Chromatin-associated partners of re-expressed Morc3 in mouse embryonic stem cells

Morc3, a MORC-family GHKL ATPase, is required to silence several families of endogenous retroviruses in mouse embryonic stem cells. Morc3 knockout cells were rescued with wild-type Morc3-3xFLAG, crosslinked with formaldehyde, and Morc3 was immunoprecipitated from sheared chromatin with an anti-FLAG antibody. Untagged wild-type cells serve as the background control.

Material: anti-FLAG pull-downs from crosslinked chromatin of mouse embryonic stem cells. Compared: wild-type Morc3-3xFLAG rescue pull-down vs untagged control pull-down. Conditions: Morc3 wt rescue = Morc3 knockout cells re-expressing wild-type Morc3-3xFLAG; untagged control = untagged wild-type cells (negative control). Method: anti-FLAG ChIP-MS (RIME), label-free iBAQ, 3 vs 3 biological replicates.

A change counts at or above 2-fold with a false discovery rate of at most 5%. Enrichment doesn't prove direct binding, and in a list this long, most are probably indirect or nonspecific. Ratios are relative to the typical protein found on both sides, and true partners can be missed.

Of 362 proteins compared, 133 were enriched.

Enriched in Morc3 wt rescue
Dynll1 – Dynein light chain 1, cytoplasmic [P63168]  98x, q=8e-05
Hmgb1 – High mobility group protein B1 [P63158]  83x, q=0.0005
Sumo2 – Small ubiquitin-related modifier 2 [P61957]  65x, q=0.0004
Morc3 – MORC family CW-type zinc finger protein 3 [F7BJB9]  60x, q=0.0004
Hcfc1 – Host cell factor 1 [Q61191]  47x, q=0.0008
Msh6 – DNA mismatch repair protein Msh6 [P54276]  33x, q=0.0007
Mcm3 – DNA replication licensing factor MCM3 [P25206]  25x, q=0.002
Rcc2 – Protein RCC2 [Q8BK67]  25x, q=0.002
Supt16h – FACT complex subunit SPT16 [Q920B9]  25x, q=0.005
Mcm6 – DNA replication licensing factor MCM6 [P97311]  19x, q=0.0009
Anp32a – Acidic leucine-rich nuclear phosphoprotein 32 family member A [O35381]  18x, q=0.0009
Mcm5 – DNA replication licensing factor MCM5 [P49718]  16x, q=0.0008
Trim28 – Transcription intermediary factor 1-beta [Q62318]  16x, q=0.003
Mcm7 – DNA replication licensing factor MCM7 [Q61881]  14x, q=0.006
Hspa4 – Heat shock 70 kDa protein 4 [Q61316]  14x, q=0.007
Cbx3 – Chromobox protein homolog 3 [P23198]  13x, q=0.0004
Hnrnpdl – Heterogeneous nuclear ribonucleoprotein D-like [Q9Z130]  12x, q=0.005
Khsrp – Far upstream element-binding protein 2 [Q3U0V1]  11x, q=0.004
Parp1 – Poly [ADP-ribose] polymerase 1 [P11103]  10x, q=0.006
Wdhd1 – WD repeat and HMG-box DNA-binding protein 1 [P59328]  9.6x, q=0.03
Sfpq – Splicing factor, proline- and glutamine-rich [Q8VIJ6]  8.7x, q=0.04
Hnrnpc – Heterogeneous nuclear ribonucleoproteins C1/C2 [Q9Z204]  8.6x, q=0.002
Sugt1 – Protein SGT1 homolog [Q9CX34]  8.4x, q=0.005
Cacybp – Calcyclin-binding protein [Q9CXW3]  6.9x, q=0.02
Prpf19 – Pre-mRNA-processing factor 19 [Q99KP6]  6.8x, q=0.008
Hnrnpd – Heterogeneous nuclear ribonucleoprotein D0 [Q60668]  6.8x, q=0.0006
Mcm2 – DNA replication licensing factor MCM2 [P97310]  6.7x, q=0.02
Hnrnpab – Heterogeneous nuclear ribonucleoprotein A/B [Q99020]  6.4x, q=0.0007
Gmps – GMP synthase [glutamine-hydrolyzing] [Q3THK7]  6.4x, q=0.04
Sarnp – SAP domain-containing ribonucleoprotein [Q9D1J3]  6.1x, q=0.004
Ddx5 – Probable ATP-dependent RNA helicase DDX5 [Q61656]  5.8x, q=0.02
Rbm14 – RNA-binding protein 14 [Q8C2Q3]  5x, q=0.03
Lasp1 – LIM and SH3 domain protein 1 [Q61792]  5x, q=0.03
Txn – Thioredoxin [P10639]  5x, q=0.05
H1-2 – Histone H1.2 [P15864]  4.8x, q=0.04
Hnrnpa2b1 – Heterogeneous nuclear ribonucleoproteins A2/B1 [O88569]  4.2x, q=0.01
Pabpn1 – Polyadenylate-binding protein 2 [Q8CCS6]  4x, q=0.04
Hmgb2 – High mobility group protein B2 [P30681]  3x, q=0.02
Tkt – Transketolase [P40142]  2.8x, q=0.04
Hnrnpa1 – Heterogeneous nuclear ribonucleoprotein A1 [P49312]  2.7x, q=0.03
Hnrnpk – Heterogeneous nuclear ribonucleoprotein K [P61979]  2.4x, q=0.05

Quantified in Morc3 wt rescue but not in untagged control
Sumo1 – Small ubiquitin-related modifier 1 [P63166]  3/3 replicates
Sumo3 – Small ubiquitin-related modifier 3 [Q9Z172]  3/3 replicates
Dynll2 – Dynein light chain 2, cytoplasmic [Q9D0M5]  3/3 replicates
Rbbp4 – Histone-binding protein RBBP4 [Q60972]  3/3 replicates
Cfdp1 – Craniofacial development protein 1 [O88271]  3/3 replicates
Dpy30 – Protein dpy-30 homolog [Q99LT0]  3/3 replicates
Trim24 – Transcription intermediary factor 1-alpha [Q64127]  3/3 replicates
Cbx5 – Chromobox protein homolog 5 [Q61686]  3/3 replicates
Ccdc18 – Coiled-coil domain-containing protein 18 [Q640L5]  3/3 replicates
Cbx1 – Chromobox protein homolog 1 [P83917]  3/3 replicates
Anp32b – Acidic leucine-rich nuclear phosphoprotein 32 family member B [Q9EST5]  3/3 replicates
Nedd8 – Ubiquitin-like protein NEDD8 [P29595]  3/3 replicates
Resf1 – Retroelement silencing factor 1 [Q5DTW7]  3/3 replicates
Tardbp – TAR DNA-binding protein 43 [Q921F2]  3/3 replicates
Anp32e – Acidic leucine-rich nuclear phosphoprotein 32 family member E [P97822]  3/3 replicates
Ube2i – SUMO-conjugating enzyme UBC9 [P63280]  3/3 replicates
Upp1 – Uridine phosphorylase 1 [P52624]  3/3 replicates
Dnajc8 – DnaJ homolog subfamily C member 8 [Q6NZB0]  3/3 replicates
Trim33 – E3 ubiquitin-protein ligase TRIM33 [Q99PP7]  3/3 replicates
Dis3 – Exosome complex exonuclease RRP44 [Q9CSH3]  3/3 replicates
Pin1 – Peptidyl-prolyl cis-trans isomerase NIMA-interacting 1 [Q9QUR7]  3/3 replicates
S100a6 – Protein S100-A6 [P14069]  3/3 replicates
Hnrnpa0 – Heterogeneous nuclear ribonucleoprotein A0 [Q9CX86]  3/3 replicates
Fus – RNA-binding protein FUS [P56959]  3/3 replicates
Nono – Non-POU domain-containing octamer-binding protein [Q99K48]  3/3 replicates
Eif1 – Eukaryotic translation initiation factor 1 [P48024]  3/3 replicates
Hmces – Abasic site processing protein HMCES [Q8R1M0]  3/3 replicates
Rps25 – Small ribosomal subunit protein eS25 [P62852]  3/3 replicates
Rad23b – UV excision repair protein RAD23 homolog B [P54728]  3/3 replicates
Atox1 – Copper transport protein ATOX1 [O08997]  3/3 replicates
Smarca5 – SWI/SNF-related matrix-associated actin-dependent regulator of chromatin subfamily A member 5 [Q91ZW3]  3/3 replicates
Hdgf – Hepatoma-derived growth factor [P51859]  3/3 replicates
Swi5 – DNA repair protein SWI5 homolog [Q8K3D3]  3/3 replicates
Rnf2 – E3 ubiquitin-protein ligase RING2 [Q9CQJ4]  3/3 replicates
Wdr12 – Ribosome biogenesis protein WDR12 [Q9JJA4]  3/3 replicates
Esrrb – Steroid hormone receptor ERR2 [Q61539]  3/3 replicates
Uhrf1 – E3 ubiquitin-protein ligase UHRF1 [Q8VDF2]  3/3 replicates
Ppm1g – Protein phosphatase 1G [Q61074]  3/3 replicates
Fkbp1a – Peptidyl-prolyl cis-trans isomerase FKBP1A [P26883]  3/3 replicates
Txndc17 – Thioredoxin domain-containing protein 17 [Q9CQM5]  3/3 replicates
Dnmt3l – DNA (cytosine-5)-methyltransferase 3-like [Q9CWR8]  3/3 replicates
Rpa3 – Replication protein A 14 kDa subunit [Q9CQ71]  3/3 replicates
Snrpf – Small nuclear ribonucleoprotein F [P62307]  3/3 replicates
Ddx17 – Probable ATP-dependent RNA helicase DDX17 [Q501J6]  3/3 replicates
Rpa1 – Replication protein A 70 kDa DNA-binding subunit [Q8VEE4]  3/3 replicates
Ubtf – Nucleolar transcription factor 1 [P25976]  3/3 replicates
Ubxn1 – UBX domain-containing protein 1 [Q922Y1]  3/3 replicates
Snrpd1 – Small nuclear ribonucleoprotein Sm D1 [P62315]  3/3 replicates
Dppa5a/Dppa5b – Developmental pluripotency-associated protein 5A [Q9CQS7]  3/3 replicates
Pcnp – PEST proteolytic signal-containing nuclear protein [Q6P8I4]  3/3 replicates
Tpx2 – Targeting protein for Xklp2 [A2APB8]  3/3 replicates
Prpf4 – U4/U6 small nuclear ribonucleoprotein Prp4 [Q9DAW6]  3/3 replicates
Dppa4 – Developmental pluripotency-associated protein 4 [Q8CCG4]  3/3 replicates
Csnk2a1 – Casein kinase II subunit alpha [Q60737]  3/3 replicates
Lsm3 – U6 snRNA-associated Sm-like protein LSm3 [P62311]  3/3 replicates
Snrpe – Small nuclear ribonucleoprotein E [P62305]  3/3 replicates
Smarcc1 – SWI/SNF complex subunit SMARCC1 [P97496]  3/3 replicates
Pebp1 – Phosphatidylethanolamine-binding protein 1 [P70296]  3/3 replicates
Gtf2f2 – General transcription factor IIF subunit 2 [Q8R0A0]  3/3 replicates
Hirip3 – HIRA-interacting protein 3 [Q8BLH7]  3/3 replicates
Znf281 – Zinc finger protein 281 [Q99LI5]  3/3 replicates
Naca – Nascent polypeptide-associated complex subunit alpha [Q60817]  3/3 replicates
Klf5 – Krueppel-like factor 5 [Q9Z0Z7]  3/3 replicates
Spag7 – Sperm-associated antigen 7 [Q7TNE3]  3/3 replicates
Sf1 – Splicing factor 1 [Q64213]  3/3 replicates
Ckb – Creatine kinase B-type [Q04447]  3/3 replicates
Acp1 – Low molecular weight phosphotyrosine protein phosphatase [Q9D358]  3/3 replicates
Rbm3 – RNA-binding protein 3 [O89086]  3/3 replicates
Lsm8 – U6 snRNA-associated Sm-like protein LSm8 [Q6ZWM4]  3/3 replicates
Eif2s2 – Eukaryotic translation initiation factor 2 subunit 2 [Q99L45]  3/3 replicates
Chd4 – Chromodomain-helicase-DNA-binding protein 4 [Q6PDQ2]  3/3 replicates
Pspc1 – Paraspeckle component 1 [Q8R326]  3/3 replicates
Cdc5l – Cell division cycle 5-like protein [Q6A068]  3/3 replicates
Pias2 – E3 SUMO-protein ligase PIAS2 [Q8C5D8]  3/3 replicates
Bcas2 – Pre-mRNA-splicing factor SPF27 [Q9D287]  3/3 replicates
Prdx6 – Peroxiredoxin-6 [O08709]  3/3 replicates
Zfp57 – Zinc finger protein 57 [Q8C6P8]  3/3 replicates
Snrpa1 – U2 small nuclear ribonucleoprotein A' [P57784]  3/3 replicates
Sfr1 – Swi5-dependent recombination DNA repair protein 1 homolog [Q8BP27]  3/3 replicates
Ccdc12 – Coiled-coil domain-containing protein 12 [Q8R344]  3/3 replicates
Daxx – Death domain-associated protein 6 [O35613]  3/3 replicates
Brd2 – Bromodomain-containing protein 2 [Q7JJ13]  3/3 replicates
Smu1 – WD40 repeat-containing protein SMU1 [Q3UKJ7]  3/3 replicates
St13 – Hsc70-interacting protein [Q99L47]  3/3 replicates
Psip1 – PC4 and SFRS1-interacting protein [Q99JF8]  3/3 replicates
Gatad2a – Transcriptional repressor p66 alpha [Q8CHY6]  3/3 replicates
Rbpj – Recombining binding protein suppressor of hairless [P31266]  3/3 replicates
Eif4h – Eukaryotic translation initiation factor 4H [Q9WUK2]  3/3 replicates
Arl14ep – ARL14 effector protein [Q8BIX3]  3/3 replicates
Psme3 – Proteasome activator complex subunit 3 [P61290]  3/3 replicates
Supt5h – Transcription elongation factor SPT5 [O55201]  3/3 replicates
Brd4 – Bromodomain-containing protein 4 [Q9ESU6]  3/3 replicates

Known retrovirus-silencing and heterochromatin factors co-purify, among them Trim28, Trim24, Uhrf1, Resf1 and the HP1 proteins Cbx1, Cbx3 and Cbx5. Several subunits of the MCM replicative helicase (Mcm2, Mcm3, Mcm5, Mcm6 and Mcm7) are also enriched, along with all three SUMO paralogues. Because chromatin is crosslinked, some partners may be linked through DNA or RNA rather than bound directly.